== Bacillus subtilis nth (Endonuclease III) ==

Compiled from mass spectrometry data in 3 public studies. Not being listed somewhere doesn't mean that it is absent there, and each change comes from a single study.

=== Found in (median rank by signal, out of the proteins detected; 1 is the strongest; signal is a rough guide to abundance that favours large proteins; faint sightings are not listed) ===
• cultured cells [#1100 of 1900 (2 studies, 1100 to 1200)]

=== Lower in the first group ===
• pellicle biofilm of Bacillus subtilis NCIB 3610; 20 h vs 8 h of biofilm growth: 2.1-fold (n=3)
• pellicle biofilm of Bacillus subtilis NCIB 3610; 32 h vs 8 h of biofilm growth: 2.8-fold (n=3)